== spo0B (Sporulation initiation phosphotransferase B) in Bacillus subtilis [P06535] ==

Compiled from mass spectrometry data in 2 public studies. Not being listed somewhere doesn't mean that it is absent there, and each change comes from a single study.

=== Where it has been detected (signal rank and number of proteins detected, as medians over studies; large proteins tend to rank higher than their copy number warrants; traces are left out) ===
pellicle biofilm [no. 1600 of 2500 (1 study)]

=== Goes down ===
3% ethanol (60 min) vs untreated, in rsbRA/rsbS stop-codon strain — Bacillus subtilis PY79 cells with stop codons in rsbRA and rsbS and deletion of other stressosome components — 1.5x (n=3)
20 h vs 8 h of biofilm growth — pellicle biofilm of Bacillus subtilis NCIB 3610 — 1.5x (n=3)